Title: Psmg3 (Proteasome assembly chaperone 3), Mus musculus

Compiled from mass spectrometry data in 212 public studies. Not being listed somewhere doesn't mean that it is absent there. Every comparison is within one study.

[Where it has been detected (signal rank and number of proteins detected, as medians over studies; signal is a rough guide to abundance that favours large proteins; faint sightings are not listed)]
- Hoxb8 progenitor cells — no. 680 of 4800 (1 study)
- BV-2 cells — no. 1100 of 6000 (5 studies, 640 to 2200)
- neuroblastoma tumor — no. 1300 of 8200 (2 studies, 770 to 1900)
- CD4+ T cells — no. 1200 of 6100 (3 studies, 800 to 2400)
- Hepa 1-6 cells — no. 1200 of 6100 (2 studies, 1200 to 1300)
- hematopoietic progenitor cells — no. 1400 of 6600 (1 study)
- cancer-associated fibroblasts — no. 1300 of 5500 (1 study)
- activated T cells — no. 920 of 2300 (1 study)
- bone marrow-derived macrophages — no. 1700 of 6300 (3 studies, 1700 to 3600)
- LM3 cells — no. 1700 of 5800 (1 study)
- small cell lung cancer cells — no. 1700 of 5700 (1 study)
- small intestine — no. 1600 of 5200 (1 study)
- peritoneal macrophages — no. 1900 of 6800 (1 study)
- C2C12 cells — no. 1800 of 6100 (2 studies, 1500 to 2200)
- Pfa1 cells — no. 1500 of 4100 (1 study)
- bone marrow — no. 2100 of 7600 (2 studies, 1100 to 3100)
- IMG microglial cells — no. 2200 of 7700 (2 studies, 1200 to 3100)
- Hoxb8-derived neutrophils — no. 1600 of 3900 (1 study)
- spinal cord macrophages — no. 2300 of 8400 (1 study)
- preCFU-E bone marrow progenitors — no. 1700 of 4400 (1 study)
- cultured microglia — no. 2200 of 7000 (1 study)
- T cells — no. 2300 of 7400 (1 study)
- gonadal adipose tissue — no. 2200 of 6400 (1 study)
- Ba/F3 cells — no. 2000 of 4900 (3 studies, 1300 to 3400)
- immortalized macrophages — no. 2000 of 4900 (1 study)
- MutuDC cells — no. 2300 of 6400 (1 study)
- CD8+ T cells — no. 2300 of 6700 (10 studies, middle half 1500 to 3100)
- pancreatic cancer organoids — no. 2100 of 5100 (1 study)
- Pfa1 embryonic fibroblasts — no. 1500 of 2800 (1 study)
- Th17 cells — no. 1600 of 3100 (1 study)
- glomerulus — no. 2300 of 6300 (1 study)
- E0771 cells — no. 2300 of 6000 (1 study)
- head — no. 2300 of 5800 (1 study)
- neocortex — no. 2200 of 5100 (1 study)
- GT1-7 cells — no. 1900 of 3700 (1 study)
- iKras PDAC cells — no. 2200 of 5100 (1 study)
- cortical cultures (Mus musculus with Human alphaherpesvirus 1) — no. 2000 of 4100 (1 study)
- cytotoxic T cells — no. 2600 of 6600 (5 studies, 1700 to 3100)
- preMegE bone marrow progenitors — no. 2100 of 4200 (1 study)
- spermatogonia — no. 2800 of 7300 (1 study)
- cortical cultures — no. 2200 of 4200 (1 study)
- RAW264.7 cells — no. 2400 of 5300 (3 studies, 2300 to 3200)
- gastruloids — no. 2400 of 5000 (1 study)
- blood progenitor cells — no. 3100 of 8300 (1 study)
- activated B cells — no. 3000 of 7800 (2 studies, 2700 to 3300)
- embryonic cerebral cortex — no. 2700 of 6200 (2 studies, 2000 to 3400)
- muscle satellite cells — no. 1800 of 2700 (1 study)
- splenic red pulp macrophages — no. 2800 of 6400 (1 study)
- colon epithelial cells — no. 2500 of 4700 (1 study)
- immortalized bone marrow-derived macrophages — no. 2500 of 4800 (4 studies, 2000 to 3100)
- neural stem cells — no. 3000 of 6500 (2 studies, 2800 to 3100)
- AML12 cells — no. 2400 of 4100 (3 studies, 2300 to 3100)
- spleen — no. 3400 of 8200 (6 studies, 1000 to 4700)
- pluripotent stem cells — no. 3100 of 7000 (1 study)
- subcutaneous white adipose tissue — no. 3000 of 6100 (1 study)
- alveolar macrophages — no. 2400 of 4000 (1 study)
- Th2 cells — no. 3200 of 7200 (2 studies, 2400 to 4000)
- bone marrow monocytes — no. 2400 of 4100 (1 study)
- thymus — no. 3400 of 7900 (2 studies, 2600 to 4200)
- fetal liver HSPCs — no. 2400 of 3800 (1 study)
- somites — no. 3300 of 7500 (1 study)
- hepatoma cells — no. 3600 of 8600 (1 study)
- anterior presomitic mesoderm — no. 3400 of 7500 (1 study)
- B16-F10 cells — no. 3400 of 7400 (1 study)
- T-cell blasts — no. 2500 of 4100 (1 study)
- embryonic fibroblasts — no. 3300 of 6900 (12 studies, middle half 3000 to 3900)
- round spermatids — no. 3200 of 6100 (2 studies, 2900 to 3500)
- hippocampal neurons — no. 3500 of 7300 (2 studies, 2400 to 4500)
- embryonic stem cells — no. 2900 of 5300 (20 studies, middle half 2500 to 3400)
- AML cells — no. 3100 of 5600 (1 study)
- skeletal muscle — no. 3200 of 6100 (2 studies, 2500 to 3900)
- retinal progenitor cells — no. 2900 of 4700 (1 study)
- embryo — no. 3200 of 5700 (1 study)
- fibroblasts — no. 3400 of 6400 (2 studies, 2600 to 4100)
- pancreatic cancer cells — no. 3600 of 7100 (1 study)
- retina — no. 3100 of 5300 (2 studies, 3000 to 3200)
- preosteoclasts — no. 3200 of 5600 (1 study)
- CGR8 cells — no. 3300 of 6000 (1 study)
- lung tumor — no. 3000 of 5000 (2 studies, 3000 to 3100)
- colon — no. 4100 of 8800 (3 studies, 3700 to 5500)
- bone marrow pro/pre-B cells — no. 2800 of 4200 (1 study)
- cortical neurons — no. 3500 of 6500 (4 studies, 3200 to 4600)
- γδT17 cells — no. 3500 of 6100 (1 study)
- CLU177 cells — no. 2900 of 4100 (1 study)
- pericytes — no. 3200 of 5000 (1 study)
- spermatocytes — no. 3800 of 7000 (1 study)
- soleus muscle — no. 3200 of 5000 (3 studies, 2900 to 3400)
- blood myeloid cells — no. 3600 of 6000 (1 study)
- activated splenocytes — no. 3300 of 5000 (1 study)
- mIMCD-3 cells — no. 3300 of 5100 (2 studies, 3100 to 3500)
- lung fibroblasts — no. 4000 of 7100 (1 study)
- liver — no. 4000 of 7000 (21 studies, middle half 3000 to 4300)
- posterior presomitic mesoderm — no. 4100 of 7400 (1 study)
- spleen B cells — no. 3500 of 5300 (1 study)
- NIH-3T3 cells — no. 3300 of 4900 (5 studies, 1000 to 3800)
- pelvis — no. 3700 of 6100 (1 study)
- J774A.1 cells — no. 3700 of 5900 (1 study)
- microglia — no. 4200 of 7400 (1 study)
- intestine — no. 4300 of 8000 (1 study)
- lung — no. 4400 of 8000 (2 studies, 2800 to 6000)
- primary myoblasts — no. 3900 of 6000 (1 study)
- C2C12 myotubes — no. 3700 of 5400 (2 studies, 2600 to 4700)
- ovary — no. 4400 of 7900 (1 study)
- testis — no. 4600 of 8400 (3 studies, 4600 to 4700)
- large intestine — no. 4400 of 7300 (1 study)
- forearm bone — no. 4100 of 6400 (1 study)
- B cells — no. 4200 of 6800 (2 studies, 3400 to 5000)
- embryo head — no. 4500 of 7400 (1 study)
- primary neurons — no. 5200 of 9200 (1 study)
- ML-1 cells — no. 4600 of 7000 (1 study)
- subcutaneous adipose tissue — no. 5200 of 8700 (1 study)
- visceral adipose tissue — no. 5300 of 8700 (1 study)
- intestinal epithelial cells — no. 4900 of 7300 (1 study)
- stomach — no. 5200 of 7700 (1 study)
- kidney — no. 5200 of 7400 (5 studies, 1300 to 7000)
- brown adipose tissue — no. 5400 of 7900 (1 study)
- MIN6 cells — no. 5600 of 8300 (1 study)
- brain — no. 5500 of 7800 (3 studies, 3600 to 7400)
- glomeruli — no. 6200 of 9700 (1 study)

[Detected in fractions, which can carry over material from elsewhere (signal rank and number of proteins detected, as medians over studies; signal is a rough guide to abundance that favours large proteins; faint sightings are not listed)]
- bone marrow, cytoplasm — no. 870 of 7300 (1 study)
- brain endothelial cells, extracellular vesicles — no. 1100 of 4900 (1 study)
- C2C12 cells, cytoplasm — no. 1900 of 6900 (1 study)

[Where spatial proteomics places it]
- cytoplasm — liver

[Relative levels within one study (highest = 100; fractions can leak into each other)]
- BV-2 cells 100, cultured microglia 14, microglia 3
- spleen 100, bone marrow 83, heart 74, small intestine 59, down to stomach 10
- fractions of neural stem cells: cytosol 100, whole 49, nucleus 7

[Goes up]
- primary B cells from mouse lymph nodes, activated in culture; LPS + IL-4 stimulation vs naive: 2.7x (n=3)
- CD19+ B cells sorted from lymph nodes of adult C57BL/6 mice; LPS and IL-4 (24 h) vs naive: 1.7x (n=3)
- B cells purified from lymph nodes of adult C57BL/6 mice; anti-IgM (40 h) vs naive: 2.1x (n=3)
- B cells purified from lymph nodes of adult C57BL/6 mice; anti-IgM + anti-CD40 (40 h) vs naive: 2.7x (n=3)
- B cells purified from lymph nodes of adult C57BL/6 mice; anti-IgM + anti-CD40 + IL-4 (40 h) vs naive: 2.5x (n=3)
- B cells purified from lymph nodes of adult C57BL/6 mice; anti-IgM + IL-4 (40 h) vs naive: 1.9x (n=3)
- CD8+ T cells from wild-type mice; CD3/CD28 stimulation for 48 h vs not stimulated, Foxk1 knockout: 2x (n=4)
- mouse embryonic fibroblasts and early iPSC colonies during reprogramming with Yamanaka factors; day 3 vs day 0 of reprogramming, wild-type: 2.9x (n=3)
- mouse embryonic fibroblasts and early iPSC colonies during reprogramming with Yamanaka factors; day 3 vs day 0 of reprogramming, CYLD-deficient: 3x (n=3)
- epiblast-like cells differentiated for 48 h from mouse J1 embryonic stem cells vs naive mouse J1 embryonic stem cells cultured in 2i/LIF; epiblast-like cells (48 h differentiation) vs naive embryonic stem cells, both wild type: 2.2x (n=3)
- medium conditioned for 24 h by gonadal white adipose tissue adipocytes from high-fat-diet-fed mice; medium from Atg7 knockout adipocytes vs medium from wild type adipocytes, both on high-fat diet: 1.6x (n=4)
- heart tissue of mice; heterozygous Chchd10 mutant knock-in vs wild type: 1.6x (n=4)
- kidney of mice with hepatocyte-specific Uox deletion and control mice; liver-specific Uox knockout vs control: 2.3x (n=6)
- livers of 5-week-old HyD-LIR flox/flox mice; hepatocyte-specific HyD-LIR-Venus expression (Alb-Cre) vs HyD-LIR flox/flox control without Cre: 1.5x
- liver of mice; advanced NASH (fibrotic) vs normal: 2.3x (n=8)
- cytoplasmic fraction of livers from 3-month-old C57BL/6 mice; hepatocyte-specific Atg7 knockout vs control: 54x
- mouse macrophages in culture; Neisseria OMVs (50 µg/mL, 24 h) vs PBS: 1.5x (n=3)
- mouse prostate cancer MPC3 cells; RNF185 shRNA knockdown vs empty pLKO vector control: 1.6x (n=3)
- naive CD4+ T cells purified from spleens of mice; 24 h activation with anti-CD3/CD28 vs resting, young mice: 4.3x (n=3)
- pancreas of mice; cerulein-induced acute pancreatitis vs sham: 1.5x (n=6)

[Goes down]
- splenic follicular B cells from mice, sorted and activated in culture with anti-IgM and IL-4 for 24 h; Myc knockout vs control: 1.7x (n=3)
- brain of C57BL/6J mice; 4 weeks vs 1 week of age: 1.8x (n=9)
- mouse embryonic fibroblasts and early iPSC colonies during reprogramming with Yamanaka factors; CYLD-deficient vs wild-type, day 3 of reprogramming: 2.3x (n=3)
- mouse embryonic fibroblasts and early iPSC colonies during reprogramming with Yamanaka factors; CYLD-deficient vs wild-type, day 4 of reprogramming: 1.8x (n=3)
- kidney of C57BL/6J mice; 4 weeks vs 1 week of age: 1.8x (n=10)
- neocortex lysate of CD-1 mice; E15.5 vs E14: 1.6x (n=3)
- oocytes isolated from mouse ovaries; postnatal day 5 vs day 2: 1.8x (n=6)
- oocytes isolated from mouse ovaries; postnatal day 15 vs day 10: 2.1x (n=6)

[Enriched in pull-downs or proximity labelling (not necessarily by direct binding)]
- streptavidin pull-downs of biotin-tetrazine clicked proteins from mouse DC2.4 dendritic cells; 10 µM sterculic acid vs vehicle, no LPS: 4x (n=3)
- streptavidin pull-downs of biotin-tetrazine clicked proteins from mouse DC2.4 dendritic cells; 10 µM sterculic acid vs vehicle, both after 100 ng/mL LPS for 24 h: 3.3x (n=3)

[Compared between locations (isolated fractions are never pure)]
- extracellular vesicles from mouse 4T1 breast cancer cells; MoVes vs large EVs: 2.2x lower (n=3)
- mouse neural stem cells; nucleus vs whole cell input: 7.2x lower (n=4)
- mouse neural stem cells; nucleus vs cytosol: 15x lower (n=4)
- Mus musculus T-cell blasts; CD8+ vs CD4+ T-cell blast lysate: 2x higher (n=3)